## Effect of dengue virus 2 infection on VCP/p97-associated proteins in human Huh7.5 hepatoma cells

HA-tagged VCP (p97) was immunoprecipitated from Huh7.5 hepatoma cells infected with dengue virus serotype 2 (strain 16681) for two days or mock-infected. VCP is an AAA+ ATPase that powers ER-associated degradation, and related flaviviruses depend on it to build their ER-derived replication organelles.

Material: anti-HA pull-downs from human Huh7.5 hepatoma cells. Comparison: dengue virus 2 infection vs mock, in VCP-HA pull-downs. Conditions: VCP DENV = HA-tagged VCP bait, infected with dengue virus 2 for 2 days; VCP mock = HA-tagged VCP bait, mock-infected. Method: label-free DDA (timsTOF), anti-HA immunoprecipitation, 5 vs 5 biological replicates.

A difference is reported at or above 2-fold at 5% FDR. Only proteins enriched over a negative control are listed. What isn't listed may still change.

Of 622 proteins compared, none was higher and 3 lower in “VCP DENV” than in “VCP mock”.

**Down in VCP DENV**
AMFR (E3 ubiquitin-protein ligase AMFR): 67x, 5/5 agree; ERLIN2 (Erlin-2): 6x, 5/5 agree; UBAC2 (Ubiquitin-associated domain-containing protein 2): 3.8x, 5/5 agree.

All three proteins that decrease belong to the ER-membrane degradation machinery: the E3 ubiquitin ligase AMFR (gp78), the lipid-raft scaffold ERLIN2 and the ubiquitin-binding adaptor UBAC2. AMFR and UBAC2 also fall in whole-cell lysates of infected cells, so these decreases may reflect lower abundance rather than altered binding.